Title: Os04g0513000 – Os04g0513000 protein, Oryza sativa

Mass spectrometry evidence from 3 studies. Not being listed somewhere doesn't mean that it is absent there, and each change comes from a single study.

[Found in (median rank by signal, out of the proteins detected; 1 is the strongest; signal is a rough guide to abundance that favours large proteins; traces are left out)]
  shoot (Oryza sativa with Rhizoctonia solani) — #980 of 4300 (1 study)
  shoot — #1100 of 4300 (1 study)
  seedling — #2200 of 4200 (1 study)
  leaf — #3400 of 7500 (1 study)

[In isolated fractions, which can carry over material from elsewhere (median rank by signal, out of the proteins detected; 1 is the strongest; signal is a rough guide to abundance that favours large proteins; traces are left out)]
  shoot, extracellular vesicles (Oryza sativa with Rhizoctonia solani) — #420 of 3300 (1 study)
  shoot, extracellular vesicles — #670 of 3900 (1 study)